NP_001231568.1 (histidine-rich glycoprotein precursor) in Sus scrofa

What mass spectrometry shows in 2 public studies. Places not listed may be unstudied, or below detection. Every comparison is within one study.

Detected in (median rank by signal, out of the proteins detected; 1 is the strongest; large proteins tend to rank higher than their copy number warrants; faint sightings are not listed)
triceps brachii muscle [rank 250 of 950 (1 study)]
biceps femoris muscle [rank 260 of 910 (1 study)]
skeletal muscle [rank 390 of 1800 (2 studies, 180 to 600)]
skeletal muscle (upper arm) [rank 480 of 1600 (1 study)]
heart [rank 440 of 1300 (2 studies, 290 to 590)]
skeletal muscle (thigh) [rank 520 of 1700 (1 study)]